**GLTP1 Glycolipid transfer protein 1 in Arabidopsis thaliana**

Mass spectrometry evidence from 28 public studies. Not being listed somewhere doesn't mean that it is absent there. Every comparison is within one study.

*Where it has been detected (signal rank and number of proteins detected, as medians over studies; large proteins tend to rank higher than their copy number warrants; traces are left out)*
root — no. 1700 of 6600 (5 studies, 690 to 3300)
whole plant — no. 1600 of 4800 (4 studies, 1100 to 2200)
seed — no. 2300 of 7800 (1 study)
shoot — no. 2100 of 6000 (3 studies, 1000 to 2900)
leaf epidermis — no. 1700 of 3700 (1 study)
leaf epidermis (Arabidopsis thaliana with Fusarium graminearum) — no. 1800 of 3600 (1 study)
rosette — no. 2100 of 4600 (2 studies, 1800 to 2400)
cell suspension culture — no. 2100 of 4800 (1 study)
seedling — no. 2200 of 4500 (12 studies, middle half 1800 to 2400)
cultured cells — no. 2700 of 5100 (2 studies, 1600 to 3800)

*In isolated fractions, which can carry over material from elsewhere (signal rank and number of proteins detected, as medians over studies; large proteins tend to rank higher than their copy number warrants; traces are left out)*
seed, monosomes — no. 1300 of 5900 (1 study)
seed, polysomes — no. 1700 of 6400 (1 study)

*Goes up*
lincomycin vs untreated, in Col-0 [6-day-old Arabidopsis thaliana Col-0 seedlings]: 2.2x (n=3)
var1-1 mutant vs wild type, under cold stress at 12 °C [whole Arabidopsis thaliana plants]: 2.5x (n=3)